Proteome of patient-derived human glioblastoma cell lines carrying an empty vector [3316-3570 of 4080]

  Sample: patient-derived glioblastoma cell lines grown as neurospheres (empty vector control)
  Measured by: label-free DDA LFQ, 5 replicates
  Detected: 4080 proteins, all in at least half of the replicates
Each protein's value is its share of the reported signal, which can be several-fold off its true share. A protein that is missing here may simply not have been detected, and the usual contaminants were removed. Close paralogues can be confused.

| rank | gene name | protein id | name | share (ppm) | seen in |
| --- | --- | --- | --- | --- | --- |
| 3316 | RABGEF1 | Q9UJ41 | Rab5 GDP/GTP exchange factor | 24 | 5/5 |
| 3317 | CENPH | Q9H3R5 | Centromere protein H | 24 | 3/5 |
| 3318 | SNIP1 | Q8TAD8 | Smad nuclear-interacting protein 1 | 24 | 3/5 |
| 3319 | FNTB | P49356 | Protein farnesyltransferase subunit beta | 24 | 5/5 |
| 3320 | CNOT10 | Q9H9A5 | CCR4-NOT transcription complex subunit 10 | 24 | 5/5 |
| 3321 | MBLAC2 | Q68D91 | Acyl-coenzyme A thioesterase MBLAC2 | 24 | 5/5 |
| 3322 | MAN1B1 | Q9UKM7 | Endoplasmic reticulum mannosyl-oligosaccharide 1,2-alpha-mannosidase | 24 | 5/5 |
| 3323 | PNKD | Q8N490 | Probable thioesterase PNKD | 24 | 5/5 |
| 3324 | LRWD1 | Q9UFC0 | Leucine-rich repeat and WD repeat-containing protein 1 | 24 | 5/5 |
| 3325 | RANBP6 | O60518 | Ran-binding protein 6 | 24 | 5/5 |
| 3326 | WDR48 | Q8TAF3 | WD repeat-containing protein 48 | 24 | 5/5 |
| 3327 | TBC1D13 | Q9NVG8 | TBC1 domain family member 13 | 24 | 4/5 |
| 3328 | LIMS1 | P48059 | LIM and senescent cell antigen-like-containing domain protein 1 | 24 | 5/5 |
| 3329 | VPS26C | O14972 | Vacuolar protein sorting-associated protein 26C | 24 | 5/5 |
| 3330 | NOTCH1 | P46531 | Neurogenic locus notch homolog protein 1 | 24 | 5/5 |
| 3331 | LAMC1 | P11047 | Laminin subunit gamma-1 | 24 | 3/5 |
| 3332 | ELP2 | Q6IA86 | Elongator complex protein 2 | 24 | 3/5 |
| 3333 | HDAC3 | O15379 | Histone deacetylase 3 | 24 | 5/5 |
| 3334 | GOSR1 | O95249 | Golgi SNAP receptor complex member 1 | 24 | 5/5 |
| 3335 | USP15 | Q9Y4E8 | Ubiquitin carboxyl-terminal hydrolase 15 | 24 | 5/5 |
| 3336 | DDX52 | Q9Y2R4 | Probable ATP-dependent RNA helicase DDX52 | 24 | 5/5 |
| 3337 | TSSC4 | Q9Y5U2 | U5 small nuclear ribonucleoprotein TSSC4 | 24 | 3/5 |
| 3338 | FGFBP3 | Q8TAT2 | Fibroblast growth factor-binding protein 3 | 24 | 4/5 |
| 3339 | ACTR10 | Q9NZ32 | Actin-related protein 10 | 24 | 5/5 |
| 3340 | MPHOSPH8 | Q99549 | M-phase phosphoprotein 8 | 24 | 5/5 |
| 3341 | ARL2 | P36404 | ADP-ribosylation factor-like protein 2 | 24 | 5/5 |
| 3342 | PTP4A2 | Q12974 | Protein tyrosine phosphatase type IVA 2 | 24 | 5/5 |
| 3343 | C8orf82 | Q6P1X6 | UPF0598 protein C8orf82 | 24 | 5/5 |
| 3344 | MMTAG2 | Q9BU76 | Multiple myeloma tumor-associated protein 2 | 24 | 4/5 |
| 3345 | ABCB6 | Q9NP58 | ATP-binding cassette sub-family B member 6 | 24 | 4/5 |
| 3346 | DOCK4 | Q8N1I0 | Dedicator of cytokinesis protein 4 | 24 | 5/5 |
| 3347 | RRM2 | P31350 | Ribonucleoside-diphosphate reductase subunit M2 | 24 | 3/5 |
| 3348 | LPCAT3 | Q6P1A2 | Lysophospholipid acyltransferase 5 | 24 | 4/5 |
| 3349 | GPT2 | Q8TD30 | Alanine aminotransferase 2 | 24 | 5/5 |
| 3350 | WIZ | O95785 | Protein Wiz | 24 | 5/5 |
| 3351 | SWAP70 | Q9UH65 | Switch-associated protein 70 | 24 | 5/5 |
| 3352 | RWDD1 | Q9H446 | RWD domain-containing protein 1 | 24 | 5/5 |
| 3353 | GINS3 | Q9BRX5 | DNA replication complex GINS protein PSF3 | 24 | 3/5 |
| 3354 | MARK2 | Q7KZI7 | Serine/threonine-protein kinase MARK2 | 24 | 5/5 |
| 3355 | GGA1 | Q9UJY5 | ADP-ribosylation factor-binding protein GGA1 | 24 | 5/5 |
| 3356 | LAS1L | Q9Y4W2 | Ribosomal biogenesis protein LAS1L | 23 | 5/5 |
| 3357 | IGSF8 | Q969P0 | Immunoglobulin superfamily member 8 | 23 | 3/5 |
| 3358 | TSPAN6 | O43657 | Tetraspanin-6 | 23 | 3/5 |
| 3359 | SLK | Q9H2G2 | STE20-like serine/threonine-protein kinase | 23 | 5/5 |
| 3360 | TRIM47 | Q96LD4 | E3 ubiquitin-protein ligase TRIM47 | 23 | 4/5 |
| 3361 | NMNAT1 | Q9HAN9 | Nicotinamide/nicotinic acid mononucleotide adenylyltransferase 1 | 23 | 4/5 |
| 3362 | MCAM | P43121 | Cell surface glycoprotein MUC18 | 23 | 4/5 |
| 3363 | SLC12A4 | Q9UP95 | Solute carrier family 12 member 4 | 23 | 4/5 |
| 3364 | NEK6 | Q9HC98 | Serine/threonine-protein kinase Nek6 | 23 | 3/5 |
| 3365 | CASK | O14936 | Peripheral plasma membrane protein CASK | 23 | 5/5 |
| 3366 | MICALL1 | Q8N3F8 | MICAL-like protein 1 | 23 | 4/5 |
| 3367 | GPN1 | Q9HCN4 | GPN-loop GTPase 1 | 23 | 4/5 |
| 3368 | ARSB | P15848 | Arylsulfatase B | 23 | 4/5 |
| 3369 | PELO | Q9BRX2 | Protein pelota homolog | 23 | 5/5 |
| 3370 | PPP6R2 | O75170 | Serine/threonine-protein phosphatase 6 regulatory subunit 2 | 23 | 4/5 |
| 3371 | ARHGAP35 | Q9NRY4 | Rho GTPase-activating protein 35 | 23 | 5/5 |
| 3372 | USP48 | Q86UV5 | Ubiquitin carboxyl-terminal hydrolase 48 | 23 | 5/5 |
| 3373 | PRMT7 | Q9NVM4 | Protein arginine N-methyltransferase 7 | 23 | 5/5 |
| 3374 | TOR1A | O14656 | Torsin-1A | 23 | 4/5 |
| 3375 | PARS2 | Q7L3T8 | Probable proline--tRNA ligase, mitochondrial | 23 | 5/5 |
| 3376 | MTOR | P42345 | Serine/threonine-protein kinase mTOR | 23 | 5/5 |
| 3377 | WDR44 | Q5JSH3 | WD repeat-containing protein 44 | 23 | 5/5 |
| 3378 | PACS1 | Q6VY07 | Phosphofurin acidic cluster sorting protein 1 | 23 | 4/5 |
| 3379 | ARID2 | Q68CP9 | AT-rich interactive domain-containing protein 2 | 23 | 5/5 |
| 3380 | VANGL2 | Q9ULK5 | Vang-like protein 2 | 23 | 4/5 |
| 3381 | INTS13 | Q9NVM9 | Integrator complex subunit 13 | 23 | 5/5 |
| 3382 | SNX4 | O95219 | Sorting nexin-4 | 23 | 5/5 |
| 3383 | MCC | P23508 | Colorectal mutant cancer protein | 23 | 4/5 |
| 3384 | ZKSCAN1 | P17029 | Zinc finger protein with KRAB and SCAN domains 1 | 23 | 4/5 |
| 3385 | PI4KA | P42356 | Phosphatidylinositol 4-kinase alpha | 23 | 4/5 |
| 3386 | ARHGEF11 | O15085 | Rho guanine nucleotide exchange factor 11 | 23 | 4/5 |
| 3387 | SPC25 | Q9HBM1 | Kinetochore protein Spc25 | 23 | 3/5 |
| 3388 | SAMD4B | Q5PRF9 | Protein Smaug homolog 2 | 23 | 5/5 |
| 3389 | SOS2 | Q07890 | Son of sevenless homolog 2 | 23 | 3/5 |
| 3390 | YIPF3 | Q9GZM5 | Protein YIPF3 | 23 | 4/5 |
| 3391 | UNG | P13051 | Uracil-DNA glycosylase | 23 | 4/5 |
| 3392 | VPS53 | Q5VIR6 | Vacuolar protein sorting-associated protein 53 homolog | 23 | 5/5 |
| 3393 | NT5C | Q8TCD5 | 5'(3')-deoxyribonucleotidase, cytosolic type | 23 | 4/5 |
| 3394 | BOD1L1 | Q8NFC6 | Biorientation of chromosomes in cell division protein 1-like 1 | 23 | 4/5 |
| 3395 | POLR2J/POLR2J3/POLR2J2 | P52435 | DNA-directed RNA polymerase II subunit RPB11-a | 23 | 4/5 |
| 3396 | CYFIP2 | Q96F07 | Cytoplasmic FMR1-interacting protein 2 | 23 | 3/5 |
| 3397 | RDH14 | Q9HBH5 | Retinol dehydrogenase 14 | 23 | 5/5 |
| 3398 | GCLC | P48506 | Glutamate--cysteine ligase catalytic subunit | 23 | 4/5 |
| 3399 | OXR1 | Q8N573 | Oxidation resistance protein 1 | 23 | 4/5 |
| 3400 | USP8 | P40818 | Ubiquitin carboxyl-terminal hydrolase 8 | 23 | 5/5 |
| 3401 | CCZ1/CCZ1B | P86791 | Vacuolar fusion protein CCZ1 homolog | 23 | 4/5 |
| 3402 | DDR1 | Q08345 | Epithelial discoidin domain-containing receptor 1 | 23 | 5/5 |
| 3403 | SP1 | P08047 | Transcription factor Sp1 | 23 | 5/5 |
| 3404 | MED15 | Q96RN5 | Mediator of RNA polymerase II transcription subunit 15 | 23 | 5/5 |
| 3405 | PEX19 | P40855 | Peroxisomal biogenesis factor 19 | 23 | 5/5 |
| 3406 | CAND2 | O75155 | Cullin-associated NEDD8-dissociated protein 2 | 23 | 5/5 |
| 3407 | PM20D2 | Q8IYS1 | Xaa-Arg dipeptidase | 23 | 3/5 |
| 3408 | NUP58 | Q9BVL2 | Nucleoporin p58/p45 | 23 | 5/5 |
| 3409 | PIP4P2 | Q8N4L2 | Type 2 phosphatidylinositol 4,5-bisphosphate 4-phosphatase | 23 | 3/5 |
| 3410 | PAK4 | O96013 | Serine/threonine-protein kinase PAK 4 | 22 | 5/5 |
| 3411 | MDP1 | Q86V88 | Magnesium-dependent phosphatase 1 | 22 | 4/5 |
| 3412 | NAA16 | Q6N069 | N-alpha-acetyltransferase 16, NatA auxiliary subunit | 22 | 5/5 |
| 3413 | ZC3H18 | Q86VM9 | Zinc finger CCCH domain-containing protein 18 | 22 | 3/5 |
| 3414 | LIG3 | P49916 | DNA ligase 3 | 22 | 5/5 |
| 3415 | RRP8 | O43159 | Ribosomal RNA-processing protein 8 | 22 | 4/5 |
| 3416 | HOMER1 | Q86YM7 | Homer protein homolog 1 | 22 | 4/5 |
| 3417 | DNAJC10 | Q8IXB1 | DnaJ homolog subfamily C member 10 | 22 | 5/5 |
| 3418 | SMARCAD1 | Q9H4L7 | SWI/SNF-related matrix-associated actin-dependent regulator of chromatin subfamily A containing DEAD/H box 1 | 22 | 5/5 |
| 3419 | TXNIP | Q9H3M7 | Thioredoxin-interacting protein | 22 | 5/5 |
| 3420 | MAP2K6 | P52564 | Dual specificity mitogen-activated protein kinase kinase 6 | 22 | 5/5 |
| 3421 | CMC2 | Q9NRP2 | COX assembly mitochondrial protein 2 homolog | 22 | 3/5 |
| 3422 | EPS8 | Q12929 | Epidermal growth factor receptor kinase substrate 8 | 22 | 4/5 |
| 3423 | PDRG1 | Q9NUG6 | p53 and DNA damage-regulated protein 1 | 22 | 4/5 |
| 3424 | THOC7 | Q6I9Y2 | THO complex subunit 7 | 22 | 4/5 |
| 3425 | SIAE | Q9HAT2 | Sialate O-acetylesterase | 22 | 5/5 |
| 3426 | GON7 | Q9BXV9 | EKC/KEOPS complex subunit GON7 | 22 | 4/5 |
| 3427 | SUZ12 | Q15022 | Polycomb protein SUZ12 | 22 | 5/5 |
| 3428 | GTF2E2 | P29084 | Transcription initiation factor IIE subunit beta | 22 | 5/5 |
| 3429 | CASP2 | P42575 | Caspase-2 | 22 | 5/5 |
| 3430 | DHFR | P00374 | Dihydrofolate reductase | 22 | 3/5 |
| 3431 | TRIP10 | Q15642 | Cdc42-interacting protein 4 | 22 | 5/5 |
| 3432 | KIF13B | Q9NQT8 | Kinesin-like protein KIF13B | 22 | 5/5 |
| 3433 | OSBPL9 | Q96SU4 | Oxysterol-binding protein-related protein 9 | 22 | 5/5 |
| 3434 | TPX2 | Q9ULW0 | Targeting protein for Xklp2 | 22 | 4/5 |
| 3435 | SOAT1 | P35610 | Sterol O-acyltransferase 1 | 22 | 5/5 |
| 3436 | ZEB1 | P37275 | Zinc finger E-box-binding homeobox 1 | 22 | 5/5 |
| 3437 | GAK | O14976 | Cyclin-G-associated kinase | 22 | 5/5 |
| 3438 | ZMIZ1 | Q9ULJ6 | Zinc finger MIZ domain-containing protein 1 | 22 | 5/5 |
| 3439 | GDF15 | Q99988 | Growth/differentiation factor 15 | 22 | 4/5 |
| 3440 | CCNL1 | Q9UK58 | Cyclin-L1 | 22 | 5/5 |
| 3441 | ZW10 | O43264 | Centromere/kinetochore protein zw10 homolog | 22 | 5/5 |
| 3442 | BPHL | Q86WA6 | Serine hydrolase BPHL | 22 | 5/5 |
| 3443 | PPP2R5A | Q15172 | Serine/threonine-protein phosphatase 2A 56 kDa regulatory subunit alpha isoform | 22 | 5/5 |
| 3444 | C5orf22 | Q49AR2 | UPF0489 protein C5orf22 | 22 | 4/5 |
| 3445 | GRAMD1A | Q96CP6 | Protein Aster-A | 22 | 5/5 |
| 3446 | PIH1D1 | Q9NWS0 | PIH1 domain-containing protein 1 | 22 | 4/5 |
| 3447 | DOLPP1 | Q86YN1 | Dolichyldiphosphatase 1 | 22 | 5/5 |
| 3448 | EHD2 | Q9NZN4 | EH domain-containing protein 2 | 22 | 4/5 |
| 3449 | STX18 | Q9P2W9 | Syntaxin-18 | 22 | 5/5 |
| 3450 | BLOC1S2 | Q6QNY1 | Biogenesis of lysosome-related organelles complex 1 subunit 2 | 22 | 3/5 |
| 3451 | PMS2 | P54278 | Mismatch repair endonuclease PMS2 | 22 | 5/5 |
| 3452 | ZNF148 | Q9UQR1 | Zinc finger protein 148 | 22 | 4/5 |
| 3453 | ACSL4 | O60488 | Long-chain-fatty-acid--CoA ligase 4 | 21 | 5/5 |
| 3454 | KIF4A | O95239 | Chromosome-associated kinesin KIF4A | 21 | 4/5 |
| 3455 | HSPA14 | Q0VDF9 | Heat shock 70 kDa protein 14 | 21 | 5/5 |
| 3456 | SMYD5 | Q6GMV2 | Protein-lysine N-trimethyltransferase SMYD5 | 21 | 3/5 |
| 3457 | TIMMDC1 | Q9NPL8 | Complex I assembly factor TIMMDC1, mitochondrial | 21 | 3/5 |
| 3458 | PAK1IP1 | Q9NWT1 | p21-activated protein kinase-interacting protein 1 | 21 | 4/5 |
| 3459 | MAPK14 | Q16539 | Mitogen-activated protein kinase 14 | 21 | 5/5 |
| 3460 | PATL1 | Q86TB9 | Protein PAT1 homolog 1 | 21 | 5/5 |
| 3461 | ATL2 | Q8NHH9 | Atlastin-2 | 21 | 5/5 |
| 3462 | COMMD4 | Q9H0A8 | COMM domain-containing protein 4 | 21 | 5/5 |
| 3463 | SUDS3 | Q9H7L9 | Sin3 histone deacetylase corepressor complex component SDS3 | 21 | 4/5 |
| 3464 | AGT | P01019 | Angiotensinogen | 21 | 4/5 |
| 3465 | CRIPT | Q9P021 | Cysteine-rich PDZ-binding protein | 21 | 3/5 |
| 3466 | BRD3 | Q15059 | Bromodomain-containing protein 3 | 21 | 5/5 |
| 3467 | MEAK7 | Q6P9B6 | MTOR-associated protein MEAK7 | 21 | 3/5 |
| 3468 | ZNF512B | Q96KM6 | Zinc finger protein 512B | 21 | 4/5 |
| 3469 | RPP40 | O75818 | Ribonuclease P protein subunit p40 | 21 | 5/5 |
| 3470 | FDFT1 | P37268 | Squalene synthase | 21 | 3/5 |
| 3471 | ZC3H11A | O75152 | Zinc finger CCCH domain-containing protein 11A | 21 | 5/5 |
| 3472 | POU3F3 | P20264 | POU domain, class 3, transcription factor 3 | 21 | 3/5 |
| 3473 | GAS7 | O60861 | Growth arrest-specific protein 7 | 21 | 3/5 |
| 3474 | TRIM4 | Q9C037 | E3 ubiquitin-protein ligase TRIM4 | 21 | 3/5 |
| 3475 | SMG9 | Q9H0W8 | Nonsense-mediated mRNA decay factor SMG9 | 21 | 5/5 |
| 3476 | WRNIP1 | Q96S55 | ATPase WRNIP1 | 21 | 5/5 |
| 3477 | CENPB | P07199 | Major centromere autoantigen B | 21 | 4/5 |
| 3478 | RBM27 | Q9P2N5 | RNA-binding protein 27 | 21 | 3/5 |
| 3479 | SDSL | Q96GA7 | Serine dehydratase-like | 21 | 3/5 |
| 3480 | AKAP17A | Q02040 | A-kinase anchor protein 17A | 21 | 5/5 |
| 3481 | ZNF219 | Q9P2Y4 | Zinc finger protein 219 | 21 | 3/5 |
| 3482 | SNX8 | Q9Y5X2 | Sorting nexin-8 | 21 | 5/5 |
| 3483 | ECHDC1 | Q9NTX5 | Ethylmalonyl-CoA decarboxylase | 21 | 3/5 |
| 3484 | DDX55 | Q8NHQ9 | ATP-dependent RNA helicase DDX55 | 21 | 4/5 |
| 3485 | WASHC5 | Q12768 | WASH complex subunit 5 | 21 | 5/5 |
| 3486 | EPDR1 | Q9UM22 | Mammalian ependymin-related protein 1 | 21 | 3/5 |
| 3487 | BCAR1 | P56945 | Breast cancer anti-estrogen resistance protein 1 | 21 | 3/5 |
| 3488 | PLCB1 | Q9NQ66 | 1-phosphatidylinositol 4,5-bisphosphate phosphodiesterase beta-1 | 21 | 4/5 |
| 3489 | RIC8A | Q9NPQ8 | Chaperone Ric-8A | 21 | 5/5 |
| 3490 | AGAP3 | Q96P47 | Arf-GAP with GTPase, ANK repeat and PH domain-containing protein 3 | 21 | 5/5 |
| 3491 | ORC4 | O43929 | Origin recognition complex subunit 4 | 21 | 4/5 |
| 3492 | ARPIN | Q7Z6K5 | Arpin | 21 | 5/5 |
| 3493 | NOB1 | Q9ULX3 | RNA-binding protein NOB1 | 21 | 3/5 |
| 3494 | TOMM20 | Q15388 | Mitochondrial import receptor subunit TOM20 homolog | 21 | 3/5 |
| 3495 | PDCD11 | Q14690 | Protein RRP5 homolog | 21 | 5/5 |
| 3496 | EHMT1 | Q9H9B1 | Histone-lysine N-methyltransferase EHMT1 | 21 | 5/5 |
| 3497 | STX8 | Q9UNK0 | Syntaxin-8 | 21 | 5/5 |
| 3498 | RGS6 | P49758 | Regulator of G-protein signaling 6 | 21 | 3/5 |
| 3499 | ZSCAN18 | Q8TBC5 | Zinc finger and SCAN domain-containing protein 18 | 21 | 3/5 |
| 3500 | TARS2 | Q9BW92 | Threonine--tRNA ligase, mitochondrial | 21 | 4/5 |
| 3501 | ZNF24 | P17028 | Zinc finger protein 24 | 21 | 5/5 |
| 3502 | OGFOD1 | Q8N543 | Prolyl 3-hydroxylase OGFOD1 | 21 | 4/5 |
| 3503 | LYRM4 | Q9HD34 | LYR motif-containing protein 4 | 21 | 3/5 |
| 3504 | IVNS1ABP | Q9Y6Y0 | Influenza virus NS1A-binding protein | 21 | 3/5 |
| 3505 | COQ8B | Q96D53 | Atypical kinase COQ8B, mitochondrial | 21 | 3/5 |
| 3506 | LRIG1 | Q96JA1 | Leucine-rich repeats and immunoglobulin-like domains protein 1 | 21 | 5/5 |
| 3507 | DUSP12 | Q9UNI6 | Dual specificity protein phosphatase 12 | 20 | 3/5 |
| 3508 | NOC3L | Q8WTT2 | Nucleolar complex protein 3 homolog | 20 | 4/5 |
| 3509 | TOR1B | O14657 | Torsin-1B | 20 | 3/5 |
| 3510 | AGO3 | Q9H9G7 | Protein argonaute-3 | 20 | 4/5 |
| 3511 | MTPAP | Q9NVV4 | Poly(A) RNA polymerase, mitochondrial | 20 | 3/5 |
| 3512 | POLR2G | P62487 | DNA-directed RNA polymerase II subunit RPB7 | 20 | 5/5 |
| 3513 | ACAD11 | Q709F0 | Acyl-CoA dehydrogenase family member 11 | 20 | 3/5 |
| 3514 | GEMIN4 | P57678 | Gem-associated protein 4 | 20 | 4/5 |
| 3515 | PPP1R10 | Q96QC0 | Serine/threonine-protein phosphatase 1 regulatory subunit 10 | 20 | 5/5 |
| 3516 | MEN1 | O00255 | Menin | 20 | 5/5 |
| 3517 | SLC39A10 | Q9ULF5 | Zinc transporter ZIP10 | 20 | 3/5 |
| 3518 | NGDN | Q8NEJ9 | Neuroguidin | 20 | 5/5 |
| 3519 | CDK9 | P50750 | Cyclin-dependent kinase 9 | 20 | 5/5 |
| 3520 | OCRL | Q01968 | Inositol polyphosphate 5-phosphatase OCRL | 20 | 4/5 |
| 3521 | SCFD2 | Q8WU76 | Sec1 family domain-containing protein 2 | 20 | 5/5 |
| 3522 | LIMK1 | P53667 | LIM domain kinase 1 | 20 | 5/5 |
| 3523 | CRLF3 | Q8IUI8 | Cytokine receptor-like factor 3 | 20 | 5/5 |
| 3524 | ZMYM2 | Q9UBW7 | Zinc finger MYM-type protein 2 | 20 | 5/5 |
| 3525 | PRKAB1 | Q9Y478 | 5'-AMP-activated protein kinase subunit beta-1 | 20 | 5/5 |
| 3526 | EXOC3 | O60645 | Exocyst complex component 3 | 20 | 5/5 |
| 3527 | TMEM126A | Q9H061 | Transmembrane protein 126A | 20 | 5/5 |
| 3528 | RAB43 | Q86YS6 | Ras-related protein Rab-43 | 20 | 3/5 |
| 3529 | ORC3 | Q9UBD5 | Origin recognition complex subunit 3 | 20 | 5/5 |
| 3530 | FAM118B | Q9BPY3 | Protein FAM118B | 20 | 4/5 |
| 3531 | TBC1D23 | Q9NUY8 | TBC1 domain family member 23 | 20 | 5/5 |
| 3532 | NDUFAF4 | Q9P032 | NADH dehydrogenase [ubiquinone] 1 alpha subcomplex assembly factor 4 | 20 | 3/5 |
| 3533 | MZT2B/MZT2A | Q6NZ67 | Mitotic-spindle organizing protein 2B | 20 | 4/5 |
| 3534 | MAGED2 | Q9UNF1 | Melanoma-associated antigen D2 | 20 | 3/5 |
| 3535 | CDC34 | P49427 | Ubiquitin-conjugating enzyme E2 R1 | 20 | 5/5 |
| 3536 | MIDEAS | Q6PJG2 | Mitotic deacetylase-associated SANT domain protein | 20 | 4/5 |
| 3537 | IPO13 | O94829 | Importin-13 | 20 | 4/5 |
| 3538 | TBCD | Q9BTW9 | Tubulin-specific chaperone D | 20 | 5/5 |
| 3539 | ARMCX3 | Q9UH62 | Armadillo repeat-containing X-linked protein 3 | 20 | 5/5 |
| 3540 | MAX | P61244 | Protein max | 20 | 3/5 |
| 3541 | ATP6AP2 | O75787 | Renin receptor | 20 | 5/5 |
| 3542 | MED4 | Q9NPJ6 | Mediator of RNA polymerase II transcription subunit 4 | 20 | 4/5 |
| 3543 | SENP3 | Q9H4L4 | Sentrin-specific protease 3 | 20 | 5/5 |
| 3544 | TMEM245 | Q9H330 | Transmembrane protein 245 | 20 | 3/5 |
| 3545 | TRIM33 | Q9UPN9 | E3 ubiquitin-protein ligase TRIM33 | 20 | 5/5 |
| 3546 | CYP51A1 | Q16850 | Lanosterol 14-alpha demethylase | 20 | 4/5 |
| 3547 | COMMD9 | Q9P000 | COMM domain-containing protein 9 | 19 | 5/5 |
| 3548 | TIMP2 | P16035 | Metalloproteinase inhibitor 2 | 19 | 3/5 |
| 3549 | GOLGA1 | Q92805 | Golgin subfamily A member 1 | 19 | 5/5 |
| 3550 | ZC3HC1 | Q86WB0 | Zinc finger C3HC-type protein 1 | 19 | 5/5 |
| 3551 | DCTN5 | Q9BTE1 | Dynactin subunit 5 | 19 | 4/5 |
| 3552 | TNFRSF10B | O14763 | Tumor necrosis factor receptor superfamily member 10B | 19 | 3/5 |
| 3553 | SCRN3 | Q0VDG4 | Secernin-3 | 19 | 5/5 |
| 3554 | USP19 | O94966 | Ubiquitin carboxyl-terminal hydrolase 19 | 19 | 5/5 |
| 3555 | NCAPG2 | Q86XI2 | Condensin-2 complex subunit G2 | 19 | 4/5 |
| 3556 | WDR47 | O94967 | WD repeat-containing protein 47 | 19 | 4/5 |
| 3557 | TBC1D5 | Q92609 | TBC1 domain family member 5 | 19 | 5/5 |
| 3558 | LRCH3 | Q96II8 | DISP complex protein LRCH3 | 19 | 5/5 |
| 3559 | SMAD4 | Q13485 | Mothers against decapentaplegic homolog 4 | 19 | 4/5 |
| 3560 | FKBP7 | Q9Y680 | Peptidyl-prolyl cis-trans isomerase FKBP7 | 19 | 3/5 |
| 3561 | SIRT3 | Q9NTG7 | NAD-dependent protein deacetylase sirtuin-3, mitochondrial | 19 | 3/5 |
| 3562 | INTS9 | Q9NV88 | Integrator complex subunit 9 | 19 | 5/5 |
| 3563 | APLP2 | Q06481 | Amyloid beta precursor like protein 2 | 19 | 5/5 |
| 3564 | ORC5 | O43913 | Origin recognition complex subunit 5 | 19 | 4/5 |
| 3565 | DPH6 | Q7L8W6 | Diphthine--ammonia ligase | 19 | 4/5 |
| 3566 | RAP2C | Q9Y3L5 | Ras-related protein Rap-2c | 19 | 4/5 |
| 3567 | VPS36 | Q86VN1 | Vacuolar protein-sorting-associated protein 36 | 19 | 4/5 |
| 3568 | COG1 | Q8WTW3 | Conserved oligomeric Golgi complex subunit 1 | 19 | 5/5 |
| 3569 | CEP41 | Q9BYV8 | Centrosomal protein of 41 kDa | 19 | 4/5 |
| 3570 | TCF12 | Q99081 | Transcription factor 12 | 19 | 5/5 |